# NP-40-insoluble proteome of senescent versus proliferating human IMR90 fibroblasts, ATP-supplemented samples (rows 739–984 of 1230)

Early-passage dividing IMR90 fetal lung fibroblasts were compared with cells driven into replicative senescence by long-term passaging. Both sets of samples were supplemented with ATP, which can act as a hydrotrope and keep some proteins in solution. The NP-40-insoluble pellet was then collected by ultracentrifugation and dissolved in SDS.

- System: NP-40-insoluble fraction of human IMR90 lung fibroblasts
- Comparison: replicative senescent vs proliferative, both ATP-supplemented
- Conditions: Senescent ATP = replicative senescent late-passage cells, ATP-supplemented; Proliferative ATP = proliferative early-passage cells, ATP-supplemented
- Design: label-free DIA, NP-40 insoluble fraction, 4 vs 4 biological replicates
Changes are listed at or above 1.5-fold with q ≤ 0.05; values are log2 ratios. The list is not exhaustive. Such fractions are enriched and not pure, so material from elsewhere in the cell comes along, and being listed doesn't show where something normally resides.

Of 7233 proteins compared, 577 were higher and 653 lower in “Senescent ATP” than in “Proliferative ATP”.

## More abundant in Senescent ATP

| gene name | protein | log2 ratio |
| --- | --- | --- |
| TMEM167A | Protein kish-A | +0.7 |
| SERPINB2 | Plasminogen activator inhibitor 2 | +0.7 |
| ACAD8 | Isobutyryl-CoA dehydrogenase, mitochondrial | +0.7 |
| TMED1 | Transmembrane emp24 domain-containing protein 1 | +0.7 |
| CD9 | CD9 antigen | +0.7 |
| CACNA2D1 | Voltage-dependent calcium channel subunit alpha-2/delta-1 | +0.7 |
| MPC2 | Mitochondrial pyruvate carrier 2 | +0.7 |
| ERMP1 | Endoplasmic reticulum metallopeptidase 1 | +0.7 |
| SLC35F6 | Solute carrier family 35 member F6 | +0.7 |
| PURA | Transcriptional activator protein Pur-alpha | +0.7 |
| POGLUT1 | Protein O-glucosyltransferase 1 | +0.7 |
| NRBP2 | Nuclear receptor-binding protein 2 | +0.7 |
| PRMT2 | Protein arginine N-methyltransferase 2 | +0.7 |
| ACO2 | Aconitate hydratase, mitochondrial | +0.7 |
| CRYZ | Quinone oxidoreductase | +0.7 |
| STIM1 | Stromal interaction molecule 1 | +0.7 |
| SNTB1 | Beta-1-syntrophin | +0.7 |
| FH | Fumarate hydratase, mitochondrial | +0.7 |
| PPP3CC | Serine/threonine-protein phosphatase 2B catalytic subunit gamma isoform | +0.7 |
| TMEM205 | Transmembrane protein 205 | +0.7 |
| HIBADH | 3-hydroxyisobutyrate dehydrogenase, mitochondrial | +0.7 |
| TMED5 | Transmembrane emp24 domain-containing protein 5 | +0.7 |
| SDHB | Succinate dehydrogenase [ubiquinone] iron-sulfur subunit, mitochondrial | +0.7 |
| PRKCSH | Glucosidase 2 subunit beta | +0.7 |
| RDX | Radixin | +0.7 |
| TPI1 | Triosephosphate isomerase | +0.7 |
| SLC25A1 | Tricarboxylate transport protein, mitochondrial | +0.7 |
| COQ8A | Atypical kinase COQ8A, mitochondrial | +0.7 |
| KIAA1217 | Sickle tail protein homolog | +0.7 |
| STOM | Stomatin | +0.7 |
| CAV2 | Caveolin-2 | +0.7 |
| SLC25A40 | Mitochondrial glutathione transporter SLC25A40 | +0.7 |
| AIFM1 | Apoptosis-inducing factor 1, mitochondrial | +0.7 |
| CALR | Calreticulin | +0.7 |
| VPS9D1 | VPS9 domain-containing protein 1 | +0.7 |
| VKORC1L1 | vitamin-K-epoxide reductase (warfarin-sensitive) | +0.7 |
| PDK2 | [Pyruvate dehydrogenase (acetyl-transferring)] kinase isozyme 2, mitochondrial | +0.7 |
| GLO1 | Lactoylglutathione lyase | +0.7 |
| HSD17B12 | Very-long-chain 3-oxoacyl-CoA reductase | +0.7 |
| PRDX3 | Thioredoxin-dependent peroxide reductase, mitochondrial | +0.7 |
| LMF1 | Lipase maturation factor 1 | +0.7 |
| HEXB | Beta-hexosaminidase subunit beta | +0.7 |
| DHRS1 | Dehydrogenase/reductase SDR family member 1 | +0.7 |
| RUFY3 | Protein RUFY3 | +0.7 |
| GPI | Glucose-6-phosphate isomerase | +0.7 |
| BCAP31 | B-cell receptor-associated protein 31 | +0.7 |
| P4HA2 | Prolyl 4-hydroxylase subunit alpha-2 | +0.7 |
| SAMTOR | S-adenosylmethionine sensor upstream of mTORC1 | +0.7 |
| MEST | Mesoderm-specific transcript homolog protein | +0.7 |
| ALDH4A1 | Delta-1-pyrroline-5-carboxylate dehydrogenase, mitochondrial | +0.7 |
| PAMR1 | Inactive serine protease PAMR1 | +0.7 |
| BST1 | ADP-ribosyl cyclase/cyclic ADP-ribose hydrolase 2 | +0.7 |
| RTN4 | Reticulon-4 | +0.7 |
| USP53 | Ubiquitin carboxyl-terminal hydrolase 53 | +0.7 |
| ABHD14B | Putative protein-lysine deacylase ABHD14B | +0.7 |
| SSR4 | Translocon-associated protein subunit delta | +0.7 |
| CEBPZOS | Protein CEBPZOS | +0.7 |
| SYPL1 | Synaptophysin-like protein 1 | +0.7 |
| NDUFS3 | NADH dehydrogenase [ubiquinone] iron-sulfur protein 3, mitochondrial | +0.7 |
| MLYCD | Malonyl-CoA decarboxylase, mitochondrial | +0.7 |
| NDUFAB1 | Acyl carrier protein, mitochondrial | +0.7 |
| VWA5A | von Willebrand factor A domain-containing protein 5A | +0.7 |
| C1QBP | Complement component 1 Q subcomponent-binding protein, mitochondrial | +0.7 |
| CLU | Clusterin | +0.7 |
| OXR1 | Oxidation resistance protein 1 | +0.7 |
| SEC11A | Signal peptidase complex catalytic subunit SEC11A | +0.7 |
| NUDT19 | Acyl-coenzyme A diphosphatase NUDT19 | +0.7 |
| LIMS2 | LIM and senescent cell antigen-like-containing domain protein 2 | +0.7 |
| NDUFS7 | NADH dehydrogenase [ubiquinone] iron-sulfur protein 7, mitochondrial | +0.7 |
| ANXA2 | Annexin A2 | +0.7 |
| UQCRC2 | Cytochrome b-c1 complex subunit 2, mitochondrial | +0.7 |
| MTARC2 | Mitochondrial amidoxime reducing component 2 | +0.7 |
| SCARB2 | Lysosome membrane protein 2 | +0.7 |
| RAB30 | Ras-related protein Rab-30 | +0.7 |
| LAMTOR4 | Ragulator complex protein LAMTOR4 | +0.7 |
| HADH | Hydroxyacyl-coenzyme A dehydrogenase, mitochondrial | +0.7 |
| FAM210B | Protein FAM210B, mitochondrial | +0.7 |
| SPCS2 | Signal peptidase complex subunit 2 | +0.7 |
| PTDSS2 | Phosphatidylserine synthase 2 | +0.7 |
| CLCC1 | Chloride channel CLIC-like protein 1 | +0.7 |
| FAM98C | Protein FAM98C | +0.7 |
| MOGS | Mannosyl-oligosaccharide glucosidase | +0.7 |
| FAP | Prolyl endopeptidase FAP | +0.7 |
| STX7 | Syntaxin-7 | +0.7 |
| CRYL1 | Lambda-crystallin homolog | +0.7 |
| DCN | Decorin | +0.7 |
| ARL6IP5 | PRA1 family protein 3 | +0.7 |
| SLC25A12 | Electrogenic aspartate/glutamate antiporter SLC25A12, mitochondrial | +0.7 |
| RAB24 | Ras-related protein Rab-24 | +0.7 |
| RASGRF2 | Ras-specific guanine nucleotide-releasing factor 2 | +0.7 |
| COQ10B | Coenzyme Q-binding protein COQ10 homolog B, mitochondrial | +0.7 |
| HSPE1 | 10 kDa heat shock protein, mitochondrial | +0.7 |
| ERGIC1 | Endoplasmic reticulum-Golgi intermediate compartment protein 1 | +0.7 |
| MVP | Major vault protein | +0.7 |
| MTFMT | Methionyl-tRNA formyltransferase, mitochondrial | +0.7 |
| RAP2B | Ras-related protein Rap-2b | +0.7 |
| PRKG1 | cGMP-dependent protein kinase 1 | +0.7 |
| BAG2 | BAG family molecular chaperone regulator 2 | +0.7 |
| RAB29 | Ras-related protein Rab-7L1 | +0.7 |
| LAP3 | Cytosol aminopeptidase | +0.7 |
| BBS2 | BBSome complex member BBS2 | +0.7 |
| CSTB | Cystatin-B | +0.7 |
| ACAA1 | 3-ketoacyl-CoA thiolase, peroxisomal | +0.7 |
| TMED3 | Transmembrane emp24 domain-containing protein 3 | +0.7 |
| GAMT | Guanidinoacetate N-methyltransferase | +0.7 |
| RRAGC | Ras-related GTP-binding protein C | +0.6 |
| C8orf82 | UPF0598 protein C8orf82 | +0.6 |
| PRSS23 | Serine protease 23 | +0.6 |
| EPS8L2 | Epidermal growth factor receptor kinase substrate 8-like protein 2 | +0.6 |
| SCO1 | Protein SCO1 homolog, mitochondrial | +0.6 |
| CNPY2 | Protein canopy homolog 2 | +0.6 |
| FUT8 | Alpha-(1,6)-fucosyltransferase | +0.6 |
| S100A6 | Protein S100-A6 | +0.6 |
| ERP44 | Endoplasmic reticulum resident protein 44 | +0.6 |
| FGGY | FGGY carbohydrate kinase domain-containing protein | +0.6 |
| PARP4 | Protein mono-ADP-ribosyltransferase PARP4 | +0.6 |
| FKBP1A | Peptidyl-prolyl cis-trans isomerase FKBP1A | +0.6 |
| GBP1 | Guanylate-binding protein 1 | +0.6 |
| ZMPSTE24 | CAAX prenyl protease 1 homolog | +0.6 |
| PIP4K2C | Phosphatidylinositol 5-phosphate 4-kinase type-2 gamma | +0.6 |
| UQCRC1 | Cytochrome b-c1 complex subunit 1, mitochondrial | +0.6 |
| CYP2U1 | Cytochrome P450 2U1 | +0.6 |
| HSPA5 | Endoplasmic reticulum chaperone BiP | +0.6 |

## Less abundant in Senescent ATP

| gene name | description | log2 ratio |
| --- | --- | --- |
| PLCL2 | Inactive phospholipase C-like protein 2 | -0.8 |
| PHF10 | PHD finger protein 10 | -0.8 |
| HAUS4 | HAUS augmin-like complex subunit 4 | -0.8 |
| PCGF6 | Polycomb group RING finger protein 6 | -0.8 |
| PHLDB2 | Pleckstrin homology-like domain family B member 2 | -0.8 |
| GINM1 | Glycoprotein integral membrane protein 1 | -0.8 |
| SMC1A | Structural maintenance of chromosomes protein 1A | -0.8 |
| SUPT16H | FACT complex subunit SPT16 | -0.8 |
| PCIF1 | mRNA (2'-O-methyladenosine-N(6)-)-methyltransferase | -0.8 |
| UTP25 | U3 small nucleolar RNA-associated protein 25 homolog | -0.8 |
| SP3 | Transcription factor Sp3 | -0.8 |
| FEN1 | Flap endonuclease 1 | -0.8 |
| SMARCD3 | SWI/SNF-related matrix-associated actin-dependent regulator of chromatin subfamily D member 3 | -0.8 |
| FRG1 | Protein FRG1 | -0.8 |
| BRD1 | Bromodomain-containing protein 1 | -0.8 |
| SALL2 | Sal-like protein 2 | -0.8 |
| SAP30 | Histone deacetylase complex subunit SAP30 | -0.8 |
| MYEF2 | Myelin expression factor 2 | -0.8 |
| CHD8 | Chromodomain-helicase-DNA-binding protein 8 | -0.8 |
| RNF19A | E3 ubiquitin-protein ligase RNF19A | -0.8 |
| CDCA7L | Cell division cycle-associated 7-like protein | -0.8 |
| FDFT1 | Squalene synthase | -0.8 |
| ITM2C | Integral membrane protein 2C | -0.8 |
| IFNGR1 | Interferon gamma receptor 1 | -0.8 |
| MTCL2 | Microtubule cross-linking factor 2 | -0.8 |
| ACOX2 | Peroxisomal acyl-coenzyme A oxidase 2 | -0.8 |
| SCAF4 | SR-related and CTD-associated factor 4 | -0.8 |
| BICRA | BRD4-interacting chromatin-remodeling complex-associated protein | -0.8 |
| HPF1 | Histone PARylation factor 1 | -0.8 |
| ZNF532 | Zinc finger protein 532 | -0.8 |
| COL13A1 | Collagen alpha-1(XIII) chain | -0.8 |
| RNASEH2A | Ribonuclease H2 subunit A | -0.8 |
| OSBPL6 | Oxysterol-binding protein-related protein 6 | -0.8 |
| RARA | Retinoic acid receptor alpha | -0.8 |
| GTF3C3 | General transcription factor 3C polypeptide 3 | -0.8 |
| REEP4 | Receptor expression-enhancing protein 4 | -0.7 |
| FOXP4 | Forkhead box protein P4 | -0.7 |
| EXOSC5 | Exosome complex component RRP46 | -0.7 |
| ZNHIT3 | Zinc finger HIT domain-containing protein 3 | -0.7 |
| NR2F1 | COUP transcription factor 1 | -0.7 |
| KAT8 | Histone acetyltransferase KAT8 | -0.7 |
| NUMA1 | Nuclear mitotic apparatus protein 1 | -0.7 |
| SAP130 | Histone deacetylase complex subunit SAP130 | -0.7 |
| ACVRL1 | Activin receptor type-1-like | -0.7 |
| RRM1 | Ribonucleoside-diphosphate reductase large subunit | -0.7 |
| HAUS8 | HAUS augmin-like complex subunit 8 | -0.7 |
| GTF3C4 | General transcription factor 3C polypeptide 4 | -0.7 |
| LRP12 | Low-density lipoprotein receptor-related protein 12 | -0.7 |
| TMEM98 | Transmembrane protein 98 | -0.7 |
| SUN2 | SUN domain-containing protein 2 | -0.7 |
| ARRB2 | Beta-arrestin-2 | -0.7 |
| SLC4A2 | Anion exchange protein 2 | -0.7 |
| IRF2BP2 | Interferon regulatory factor 2-binding protein 2 | -0.7 |
| ADNP2 | Activity-dependent neuroprotector homeobox protein 2 | -0.7 |
| LRP4 | Low-density lipoprotein receptor-related protein 4 | -0.7 |
| ORC2 | Origin recognition complex subunit 2 | -0.7 |
| HAUS6 | HAUS augmin-like complex subunit 6 | -0.7 |
| EXOSC8 | Exosome complex component RRP43 | -0.7 |
| SMC3 | Structural maintenance of chromosomes protein 3 | -0.7 |
| TRIP13 | Pachytene checkpoint protein 2 homolog | -0.7 |
| RAD21 | Double-strand-break repair protein rad21 homolog | -0.7 |
| SNAPC4 | snRNA-activating protein complex subunit 4 | -0.7 |
| PAPOLG | Poly(A) polymerase gamma | -0.7 |
| WSB2 | WD repeat and SOCS box-containing protein 2 | -0.7 |
| TERF2IP | Telomeric repeat-binding factor 2-interacting protein 1 | -0.7 |
| ENPP1 | Ectonucleotide pyrophosphatase/phosphodiesterase family member 1 | -0.7 |
| IFRD1 | Interferon-related developmental regulator 1 | -0.7 |
| RCC2 | Protein RCC2 | -0.7 |
| CHD4 | Chromodomain-helicase-DNA-binding protein 4 | -0.7 |
| JUN | Transcription factor Jun | -0.7 |
| DUT | Deoxyuridine 5'-triphosphate nucleotidohydrolase, mitochondrial | -0.7 |
| MEX3D | RNA-binding protein MEX3D | -0.7 |
| SMC5 | Structural maintenance of chromosomes protein 5 | -0.7 |
| TOP3A | DNA topoisomerase 3-alpha | -0.7 |
| KAT7 | Histone acetyltransferase KAT7 | -0.7 |
| LMNB1 | Lamin-B1 | -0.7 |
| ERCC6L | DNA excision repair protein ERCC-6-like | -0.7 |
| SFSWAP | Splicing factor, suppressor of white-apricot homolog | -0.7 |
| ORC3 | Origin recognition complex subunit 3 | -0.7 |
| RNF130 | E3 ubiquitin-protein ligase RNF130 | -0.7 |
| GPATCH8 | G patch domain-containing protein 8 | -0.7 |
| RBM26 | RNA-binding protein 26 | -0.7 |
| EHMT1 | Histone-lysine N-methyltransferase EHMT1 | -0.7 |
| LAPTM4A | Lysosomal-associated transmembrane protein 4A | -0.7 |
| ZWILCH | Protein zwilch homolog | -0.7 |
| SCN9A | Sodium channel protein type 9 subunit alpha | -0.7 |
| L3MBTL2 | Lethal(3)malignant brain tumor-like protein 2 | -0.7 |
| MXRA8 | Matrix remodeling-associated protein 8 | -0.7 |
| EED | Polycomb protein EED | -0.7 |
| ADNP | Activity-dependent neuroprotector homeobox protein | -0.7 |
| TUT1 | Speckle targeted PIP5K1A-regulated poly(A) polymerase | -0.7 |
| GTF3C2 | General transcription factor 3C polypeptide 2 | -0.7 |
| SF3B4 | Splicing factor 3B subunit 4 | -0.7 |
| TMEM59 | Transmembrane protein 59 | -0.7 |
| PDS5B | Sister chromatid cohesion protein PDS5 homolog B | -0.7 |
| ZCCHC4 | rRNA N(6)-adenosine-methyltransferase ZCCHC4 | -0.7 |
| KIN | DNA/RNA-binding protein KIN17 | -0.7 |
| HNRNPH1 | Heterogeneous nuclear ribonucleoprotein H | -0.7 |
| MTA2 | Metastasis-associated protein MTA2 | -0.7 |
| TRMT13 | tRNA:m(4)X modification enzyme TRM13 homolog | -0.7 |
| MARCHF3 | E3 ubiquitin-protein ligase MARCHF3 | -0.7 |
| SHMT1 | Serine hydroxymethyltransferase, cytosolic | -0.7 |
| ZMYM3 | Zinc finger MYM-type protein 3 | -0.7 |
| MGA | MAX gene-associated protein | -0.7 |
| MSL3 | MSL complex subunit 3 | -0.7 |
| MBD3 | Methyl-CpG-binding domain protein 3 | -0.7 |
| SMTN | Smoothelin | -0.7 |
| NR2C2 | Nuclear receptor subfamily 2 group C member 2 | -0.7 |
| CABLES2 | CDK5 and ABL1 enzyme substrate 2 | -0.7 |
| RPA1 | Replication protein A 70 kDa DNA-binding subunit | -0.7 |
| SMARCA5 | SWI/SNF-related matrix-associated actin-dependent regulator of chromatin subfamily A member 5 | -0.7 |
| RNF169 | E3 ubiquitin-protein ligase RNF169 | -0.7 |
| ATF7IP | Activating transcription factor 7-interacting protein 1 | -0.7 |
| GPRIN1 | G protein-regulated inducer of neurite outgrowth 1 | -0.7 |
| ZNF644 | Zinc finger protein 644 | -0.7 |
| CDK5RAP2 | CDK5 regulatory subunit-associated protein 2 | -0.7 |
| CWF19L1 | CWF19-like protein 1 | -0.7 |
| KDM2B | Lysine-specific demethylase 2B | -0.7 |
| ZNF579 | Zinc finger protein 579 | -0.7 |
| PARP1 | Poly [ADP-ribose] polymerase 1 | -0.7 |
| GATAD2A | Transcriptional repressor p66-alpha | -0.7 |
| CTCF | Transcriptional repressor CTCF | -0.7 |
| PDS5A | Sister chromatid cohesion protein PDS5 homolog A | -0.7 |